## Chlamydomonas reinhardtii CHLRE_17g725750v5 (TROVE domain-containing protein)

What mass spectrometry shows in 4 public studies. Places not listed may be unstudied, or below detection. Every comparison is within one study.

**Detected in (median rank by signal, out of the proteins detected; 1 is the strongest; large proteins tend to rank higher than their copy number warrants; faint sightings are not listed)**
cultured cells [#1800 of 6200 (4 studies, 1100 to 1900)]

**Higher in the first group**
very low CO2 (24 h) vs high CO2, in wild type, in Chlamydomonas reinhardtii CC-4349 cells grown photoautotrophically: 1.9× (n=6)
CP12 deletion vs wild type, at high CO2, in Chlamydomonas reinhardtii CC-4349 cells grown photoautotrophically: 3× (n=6)